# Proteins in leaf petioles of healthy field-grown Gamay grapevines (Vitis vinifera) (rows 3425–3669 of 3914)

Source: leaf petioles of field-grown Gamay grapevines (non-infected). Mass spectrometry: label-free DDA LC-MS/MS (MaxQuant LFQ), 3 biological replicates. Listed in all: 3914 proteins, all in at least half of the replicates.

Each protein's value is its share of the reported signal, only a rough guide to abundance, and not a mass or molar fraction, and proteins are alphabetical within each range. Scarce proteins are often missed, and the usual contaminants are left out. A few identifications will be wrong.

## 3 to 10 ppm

| Gene name | Accession | Protein name |
| --- | --- | --- |
| acsF | F6HQS3 | Uncharacterized protein |
| atpH | Q0ZJ33 | ATP synthase subunit c, chloroplastic |
| CHS3 | Q8W3P6 | Chalcone synthase |
| CWINV | F6HY25 | Beta-fructofuranosidase, insoluble isoenzyme CWINV1 |
| EFTS | F6HH07 | Elongation factor Ts, mitochondrial |
| F3H2 | E3TBM5 | Flavanone 3-hydroxylase 2 |
| ltm1 | D7TBI1 | dolichyl-diphosphooligosaccharide--protein glycotransferase |
| petD | Q0ZIY8 | Cytochrome b6-f complex subunit 4 |
| rplB | D7T2J7 | Uncharacterized protein |
| VITISV_000897 | A5B848 | Uncharacterized protein |
| VITISV_001651 | A5ARH1 | non-specific serine/threonine protein kinase |
| VITISV_001725 | F6H012 | Patatin |
| VITISV_001979 | A5BTY4 | Alpha/beta hydrolase fold-3 domain-containing protein |
| VITISV_004401 | A5BMJ0 | Adenylosuccinate lyase |
| VITISV_004513 | A5AWP2 | Coatomer subunit beta |
| VITISV_004660 | A5ATM5 | Uncharacterized protein |
| VITISV_005133 | A5ALU5 | Methionine aminopeptidase |
| VITISV_009566 | A5BDQ0 | Uncharacterized protein |
| VITISV_010789 | A5C1X2 | Rhodanese domain-containing protein |
| VITISV_011421 | A5BB63 | Protein-ribulosamine 3-kinase, chloroplastic |
| VITISV_013558 | A5C535 | Uncharacterized protein |
| VITISV_013675 | A5BQ27 | alpha-1,2-Mannosidase |
| VITISV_015362 | A5AR87 | Bifunctional inhibitor/plant lipid transfer protein/seed storage helical domain-containing protein |
| VITISV_016593 | A5C0J5 | alpha,alpha-trehalose-phosphate synthase (UDP-forming) |
| VITISV_019712 | D7SVD4 | acetate--CoA ligase |
| VITISV_020999 | A5AQP8 | Uncharacterized protein |
| VITISV_024224 | A5BM06 | Retrotransposon gag domain-containing protein |
| VITISV_026769 | A5ASR5 | AAA+ ATPase domain-containing protein |
| VITISV_027042 | A5AL96 | Uncharacterized protein |
| VITISV_027349 | A5AXF8 | Uncharacterized protein |
| VITISV_028099 | A5BNZ7 | Uncharacterized protein |
| VITISV_028791 | A5BX88 | Alkyl transferase |
| VITISV_028794 | A5AVH4 | Uncharacterized protein |
| VITISV_029294 | A5B5J3 | UDP-N-acetylglucosamine--dolichyl-phosphate N-acetylglucosaminephosphotransferase |
| VITISV_029393 | A5AII4 | Protein BOLA2 |
| VITISV_029535 | A5BDR2 | allantoate deiminase |
| VITISV_033511 | A5BDS3 | Phosphoglycerate mutase-like protein 1 |
| VITISV_034916 | A5C1X7 | Uncharacterized protein |
| VITISV_037152 | A5C5F7 | Disease resistance RPP13-like protein 1 |
| VITISV_037763 | A5BJU7 | Aspartic proteinase A1 |
| VITISV_037833 | A5BQL5 | Carbonic anhydrase |
| VITISV_038780 | A5BB13 | PROP1-like PPR domain-containing protein |
| VITISV_038844 | A5ARV8 | Nop domain-containing protein |
| VITISV_041068 | A5BPR3 | ABC transporter domain-containing protein |
| VITISV_044143 | A5APM8 | ENTH domain-containing protein |
| VIT_00s0187g00040 | F6HRK8 | Cysteine proteinase inhibitor |
| VIT_00s0211g00080 | F6HCS8 | Serine hydroxymethyltransferase-like domain-containing protein |
| VIT_00s0259g00120 | D7SSK1 | Oligopeptide transporter 3 |
| VIT_00s0361g00080 | F6I216 | Uncharacterized protein |
| VIT_00s0389g00040 | F6HRJ4 | Cytochrome P450 CYP72A219 |
| VIT_00s0533g00040 | F6HJR8 | Uncharacterized protein |
| VIT_00s0646g00030 | F6I7K0 | non-specific serine/threonine protein kinase |
| VIT_00s0652g00020 | D7TGA7 | Fiber protein Fb34 |
| VIT_00s1674g00010 | F6HWY6 | phosphoglycolate phosphatase |
| VIT_01s0011g00400 | D7T9X5 | G3BP-like protein |
| VIT_01s0011g05710 | D7T8L4 | Vacuolar protein 14 C-terminal Fig4-binding domain-containing protein |
| VIT_01s0026g01660 | F6HPF1 | alpha-amylase |
| VIT_01s0127g00450 | F6HHV6 | NIF system FeS cluster assembly NifU N-terminal domain-containing protein |
| VIT_01s0137g00270 | F6GVJ6 | RRM domain-containing protein |
| VIT_01s0137g00500 | F6GVN4 | Paramyosin |
| VIT_01s0182g00070 | A5AEB0 | 26S proteasome non-ATPase regulatory subunit 11-like |
| VIT_01s0244g00140 | F6HWQ2 | aspartate kinase |
| VIT_02s0012g01090 | F6HTA5 | Smr domain-containing protein |
| VIT_02s0025g01170 | F6HUS2 | NAB domain-containing protein |
| VIT_02s0025g02150 | D7TVM2 | Glutamine-dependent NAD(+) synthetase |
| VIT_02s0025g02660 | F6HU78 | Protein GPR107 |
| VIT_02s0025g04630 | D7TW93 | Homeobox protein HD1 |
| VIT_02s0025g04640 | F6HUI9 | MINDY deubiquitinase domain-containing protein |
| VIT_02s0241g00090 | D7SX50 | Prokaryotic-type class I peptide chain release factors domain-containing protein |
| VIT_03s0017g01410 | D6CH20 | Cysteine-rich transmembrane domain-containing protein |
| VIT_03s0017g02240 | D7TUG7 | X8 domain-containing protein |
| VIT_03s0038g00140 | F6I1T6 | Glycosyltransferase 61 catalytic domain-containing protein |
| VIT_03s0038g00860 | F6I181 | BZIP domain-containing protein |
| VIT_03s0038g02430 | D7U551 | Histone-binding protein RBBP4-like N-terminal domain-containing protein |
| VIT_03s0038g03870 | F6I0R5 | Uncharacterized protein |
| VIT_03s0038g04210 | F6I0N8 | non-specific serine/threonine protein kinase |
| VIT_03s0038g04490 | F6I0M3 | diaminopimelate decarboxylase |
| VIT_03s0063g02300 | D7TPZ3 | ATP-dependent Clp protease proteolytic subunit |
| VIT_03s0091g00390 | D7SXU7 | Snakin-1 |
| VIT_03s0097g00660 | F6HW62 | Protein RMD5-like |
| VIT_04s0008g00200 | D7STH1 | tryptophan--tRNA ligase |
| VIT_04s0008g00450 | D7STJ2 | Uncharacterized protein |
| VIT_04s0008g02250 | F6H2U5 | 3-ketoacyl-CoA synthase |
| VIT_04s0008g03370 | D7SUA2 | Transcriptional regulatory protein |
| VIT_04s0023g00720 | F6GX17 | Uncharacterized protein |
| VIT_04s0043g00720 | F6HI27 | pyruvate dehydrogenase (acetyl-transferring) |
| VIT_04s0044g01510 | D7U4C5 | Histone deacetylase |
| VIT_04s0069g01100 | D7T0F4 | Transmembrane protein 208-like |
| VIT_05s0020g02600 | D7T6Q6 | Serine incorporator 3 |
| VIT_05s0020g02820 | D7T6S7 | NEDD8-activating enzyme E1 catalytic subunit |
| VIT_05s0020g03370 | D7T6X3 | Survival protein SurE-like phosphatase/nucleotidase domain-containing protein |
| VIT_05s0020g03720 | F6HDR7 | Protein CDC73-like |
| VIT_05s0077g00740 | F6H713 | Prefoldin subunit 3 |
| VIT_05s0077g02310 | D7SYE1 | Uncharacterized protein |
| VIT_05s0094g00530 | F6HB11 | DUF4005 domain-containing protein |
| VIT_05s0094g00940 | D7T2I1 | Sm domain-containing protein |
| VIT_05s0094g01380 | A5AQ16 | Uncharacterized protein |
| VIT_05s0094g01390 | D7T2M4 | Outer envelope pore protein 37, chloroplastic |
| VIT_06s0004g00500 | F6GUN0 | TOG domain-containing protein |
| VIT_06s0004g01200 | F6GUF1 | 1,3-beta-glucan synthase |
| VIT_06s0004g02370 | F6GU35 | NAD-dependent epimerase/dehydratase domain-containing protein |
| VIT_06s0004g02660 | A5BI33 | Exosome complex component RRP41-like |
| VIT_06s0004g02770 | F6GU12 | Serine/threonine-protein phosphatase 6 regulatory subunit 3 |
| VIT_06s0004g03620 | D7SKQ9 | Mitogen-activated protein kinase |
| VIT_06s0004g03970 | D7SKM9 | E3 UFM1-protein ligase 1-like |
| VIT_06s0004g06520 | A5BX87 | HP domain-containing protein |
| VIT_06s0004g07650 | F6GUG6 | Spermidine coumaroyl-CoA acyltransferase |
| VIT_06s0009g02300 | D7T1C8 | cysteine desulfurase |
| VIT_06s0009g03780 | D7T131 | NAD(P)-binding domain-containing protein |
| VIT_06s0080g00420 | F6HHG0 | glucan endo-1,3-beta-D-glucosidase |
| VIT_07s0005g00040 | D7U254 | Dephospho-CoA kinase |
| VIT_07s0005g00170 | F6HZ34 | Stress-related protein |
| VIT_07s0005g00210 | D7U270 | Thiamine pyrophosphokinase |
| VIT_07s0005g01600 | D7U2J6 | RNA helicase |
| VIT_07s0005g02430 | D7U2S2 | ABC1 atypical kinase-like domain-containing protein |
| VIT_07s0005g03310 | Q8SAG3 | Actin-depolymerizing factor |
| VIT_07s0031g00100 | D7SVS9 | Fe2OG dioxygenase domain-containing protein |
| VIT_07s0031g00200 | F6H4H6 | CBS domain-containing protein |
| VIT_07s0031g01210 | F6H4N5 | SAP domain-containing protein |
| VIT_07s0031g01910 | F6H4C1 | Uncharacterized protein |
| VIT_07s0031g02310 | D7SWD3 | Disease resistance R13L4/SHOC-2-like LRR domain-containing protein |
| VIT_07s0031g02410 | D7SWE5 | PsbP C-terminal domain-containing protein |
| VIT_07s0031g03210 | D7SWL8 | non-specific serine/threonine protein kinase |
| VIT_07s0104g00880 | D7TP79 | Histidine-containing phosphotransfer protein |
| VIT_07s0141g00220 | D7SQJ7 | BHLH domain-containing protein |
| VIT_07s0151g00460 | D7TE06 | Methylcrotonoyl-CoA carboxylase subunit alpha, mitochondrial |
| VIT_08s0007g02120 | F6HKS9 | CBM20 domain-containing protein |
| VIT_08s0007g02870 | D7TJB2 | mRNA-decapping enzyme-like protein |
| VIT_08s0007g03110 | F6HKM3 | Uncharacterized protein |
| VIT_08s0007g04020 | F6HKG8 | AT-hook motif nuclear-localized protein |
| VIT_08s0007g05400 | D7TIM9 | Uncharacterized protein |
| VIT_08s0007g05720 | D7TIK4 | Cysteine-rich transmembrane domain-containing protein |
| VIT_08s0007g06030 | F6HLM0 | glucan endo-1,3-beta-D-glucosidase |
| VIT_08s0007g07450 | D7TI61 | YTH domain-containing family protein |
| VIT_08s0007g08940 | D7THT1 | Nuclear pore protein |
| VIT_08s0032g00840 | A5BUI1 | Sucrose-phosphatase |
| VIT_08s0040g02350 | F6HQZ7 | Glycosyltransferases |
| VIT_08s0056g00010 | D7TKV1 | serine--tRNA ligase |
| VIT_08s0056g00030 | F6HMQ0 | Nudix hydrolase domain-containing protein |
| VIT_08s0056g00040 | F6HMQ1 | Uncharacterized protein |
| VIT_08s0056g00690 | F6HMU3 | UBP1-associated protein 2A |
| VIT_08s0056g00770 | F6HMV0 | CID domain-containing protein |
| VIT_08s0056g01070 | F6HMW5 | Protein DETOXIFICATION |
| VIT_08s0058g00460 | A5B4D0 | DUF538 domain-containing protein |
| VIT_08s0058g00870 | F6GXZ2 | Protein LURP-one-related 15 |
| VIT_08s0105g00550 | D7SY28 | Protein SCO1-like 1, mitochondrial |
| VIT_09s0002g00640 | F6HXP8 | SHSP domain-containing protein |
| VIT_09s0002g01740 | D7TZW6 | non-specific serine/threonine protein kinase |
| VIT_09s0002g02410 | D7U023 | RNA-binding protein with multiple splicing 2 |
| VIT_09s0002g02470 | F6HY34 | Serine/threonine-protein phosphatase 2A 55 kDa regulatory subunit B |
| VIT_09s0002g04190 | D7U0H0 | Cytochrome c-type biogenesis protein |
| VIT_09s0002g04360 | D7U0I4 | Cyanobacterial aminoacyl-tRNA synthetase CAAD domain-containing protein |
| VIT_09s0002g06390 | D7U0Y9 | Peptide deformylase |
| VIT_09s0002g07290 | F6HXF7 | Signal recognition particle 54 kDa protein |
| VIT_09s0018g01890 | D7T449 | Uncharacterized protein |
| VIT_10s0003g01530 | D7TJN8 | Rho termination factor-like N-terminal domain-containing protein |
| VIT_10s0003g02050 | D7TJT5 | Cyclic phosphodiesterase |
| VIT_10s0003g03950 | F6HLT8 | Endoplasmic reticulum oxidoreductin-1 |
| VIT_10s0003g04720 | F6HLX4 | DNA-damage-repair/toleration protein DRT111, chloroplastic |
| VIT_10s0003g04900 | D7TKJ5 | ADP-ribosylation factor GTPase-activating protein AGD12 |
| VIT_10s0116g00160 | D7TR71 | Chromatin remodeling protein EBS |
| VIT_10s0116g01650 | F6H7K9 | adenylyl-sulfate reductase (glutathione) |
| VIT_11s0016g00170 | F6HGY7 | SEC7 domain-containing protein |
| VIT_11s0016g01110 | D7TCF0 | Protein FIP1 |
| VIT_11s0016g02540 | F6HGR9 | Xaa-Pro dipeptidase |
| VIT_11s0016g02830 | D7TBD5 | Glutathione hydrolase |
| VIT_11s0016g03410 | F6HH03 | Ninja-family protein |
| VIT_11s0016g04270 | D7TBS1 | AB hydrolase-1 domain-containing protein |
| VIT_11s0016g04690 | D7TBV9 | Heme-binding-like protein, chloroplastic |
| VIT_11s0016g05480 | F6HH98 | ENTH domain-containing protein |
| VIT_11s0052g01390 | D7SQ61 | Bifunctional dethiobiotin synthetase/7,8-diamino-pelargonic acid aminotransferase, mitochondrial |
| VIT_11s0118g00510 | D7T4Y7 | NEDD8 ultimate buster 1 |
| VIT_11s0118g00630 | D7T4Z8 | Protein CHLORORESPIRATORY REDUCTION 6, chloroplastic |
| VIT_11s0149g00040 | F6HCJ8 | adenylate kinase |
| VIT_12s0028g00260 | F6HRD3 | phosphoribosylamine--glycine ligase |
| VIT_12s0028g00370 | E0CU37 | RWP-RK domain-containing protein |
| VIT_12s0035g01090 | D7TGS2 | UPF3 domain-containing protein |
| VIT_12s0055g00180 | F6H1Q6 | Glycosyltransferase |
| VIT_12s0055g00900 | D7STD2 | Uncharacterized protein |
| VIT_12s0057g01010 | F6HHP9 | Transcription factor CBF/NF-Y/archaeal histone domain-containing protein |
| VIT_12s0059g02030 | F6HII0 | Essential protein Yae1 N-terminal domain-containing protein |
| VIT_12s0134g00450 | F6GXR2 | Receptor-like serine/threonine-protein kinase |
| VIT_13s0019g00850 | A5B6W8 | Brix domain-containing protein |
| VIT_13s0019g01010 | F6GX78 | Xanthoxin dehydrogenase |
| VIT_13s0019g02890 | F6HNQ1 | Glycosyltransferase |
| VIT_13s0019g04860 | D7TM51 | Protein MEF2BNB-like |
| VIT_13s0067g00390 | D7T4S2 | Peptidase M50 domain-containing protein |
| VIT_13s0067g01290 | A5ACP0 | Clathrin heavy chain |
| VIT_13s0067g01780 | F6HC60 | Multiple inositol polyphosphate phosphatase 1 |
| VIT_13s0067g03530 | F6HC24 | CN hydrolase domain-containing protein |
| VIT_13s0073g00160 | D7T3D4 | SnoaL-like domain-containing protein |
| VIT_13s0139g00250 | D7TXB7 | Translation initiation factor eIF2B subunit beta |
| VIT_13s0175g00050 | D7UDS4 | SHSP domain-containing protein |
| VIT_14s0030g00030 | D7TV25 | Glutathione synthetase |
| VIT_14s0030g01610 | D7TUN8 | CMP/dCMP-type deaminase domain-containing protein |
| VIT_14s0036g00430 | E0CUD5 | Hexosyltransferase |
| VIT_14s0066g00400 | F6HUU2 | Chalcone isomerase domain-containing protein |
| VIT_14s0066g01380 | F6HV00 | Photosystem I assembly factor PSA3, chloroplastic |
| VIT_14s0068g00110 | F6H477 | Protein kinase domain-containing protein |
| VIT_14s0068g01730 | D7SVM8 | ABC transporter domain-containing protein |
| VIT_14s0081g00240 | F6HVK5 | phosphoribosylaminoimidazole carboxylase |
| VIT_14s0083g00360 | D7SMH5 | Uncharacterized protein |
| VIT_14s0128g00250 | A5B819 | Core Histone H2A/H2B/H3 domain-containing protein |
| VIT_15s0021g00320 | F6GVG5 | Uncharacterized protein |
| VIT_15s0048g00910 | F6I370 | DUF1499 domain-containing protein |
| VIT_15s0048g01980 | D7U7I9 | PCI domain-containing protein |
| VIT_15s0048g02570 | F6I2Y2 | Conserved oligomeric Golgi complex subunit 4 |
| VIT_16s0039g00570 | D7T7E8 | Benzyl alcohol O-benzoyltransferase |
| VIT_16s0039g02200 | F6HEG3 | RING-type E3 ubiquitin transferase |
| VIT_16s0098g00540 | F6H7C0 | TATA element modulatory factor 1 TATA binding domain-containing protein |
| VIT_16s0100g00360 | A5BYH9 | Post-GPI attachment to proteins factor 3 |
| VIT_17s0000g01170 | D7SH07 | Thylakoid lumenal 17.9 kDa protein, chloroplastic |
| VIT_17s0000g02160 | D7SJD3 | Uncharacterized protein |
| VIT_17s0000g02520 | D7SJ96 | Uncharacterized protein |
| VIT_17s0000g03820 | F6GTK2 | Uncharacterized protein |
| VIT_17s0000g04630 | D7SIR4 | phenylalanine--tRNA ligase |
| VIT_17s0000g04640 | A5AWM2 | H/ACA ribonucleoprotein complex subunit 2 |
| VIT_17s0000g04690 | D7SIQ7 | DNA-directed RNA polymerase |
| VIT_17s0000g08940 | D7SHM0 | FKBP12-interacting protein of 37 kDa |
| VIT_17s0119g00050 | A5C8S5 | Ubiquitin |
| VIT_18s0001g02440 | E0CR46 | Aldehyde dehydrogenase |
| VIT_18s0001g03660 | D7TL78 | ACT domain-containing protein |
| VIT_18s0001g04190 | E0CRD7 | GrpE protein homolog |
| VIT_18s0001g04770 | E0CRG0 | SAP domain-containing protein |
| VIT_18s0001g07100 | E0CRS5 | NAD(P)H-hydrate epimerase |
| VIT_18s0001g12250 | E0CQ27 | COP9 signalosome complex subunit 4 |
| VIT_18s0001g15710 | F6H0A8 | Thioredoxin domain-containing protein |
| VIT_18s0041g01860 | D7U934 | AIG1-type G domain-containing protein |
| VIT_18s0072g00080 | D7SRG1 | Sugar phosphate transporter domain-containing protein |
| VIT_18s0122g00010 | D7UDJ6 | Peroxisomal nicotinamide adenine dinucleotide carrier |
| VIT_18s0164g00040 | F6HVW4 | IST1-like protein |
| VIT_19s0014g01410 | F6H2N9 | Mannosyltransferase |
| VIT_19s0014g02310 | E0CSG9 | non-specific serine/threonine protein kinase |
| VIT_19s0014g02770 | F6H249 | RING-type E3 ubiquitin transferase |
| VIT_19s0014g04730 | F6H2H3 | Uncharacterized protein |
| VIT_19s0014g04860 | E0CT31 | ATP synthase subunit g, mitochondrial |
| VIT_19s0015g00970 | D7UAL7 | Transmembrane protein 245 |
| VIT_19s0015g01210 | D7UAP0 | K Homology domain-containing protein |
| VIT_19s0015g01940 | D7UAV6 | Uncharacterized protein |
| VIT_19s0085g00040 | D7T0Y4 | Ubiquitin-like domain-containing protein |
| VIT_19s0085g00720 | D7T0T9 | 3-deoxy-8-phosphooctulonate synthase |
| VIT_19s0090g00310 | F6HEJ4 | AT hook motif-containing protein |
| VIT_19s0090g01590 | F6HEM2 | Mitochondrial import inner membrane translocase subunit TIM22-2 |
| VIT_19s0177g00210 | D7T0B4 | Thioredoxin domain-containing protein |
| ycf4 | Q0ZJ09 | Photosystem I assembly protein Ycf4 |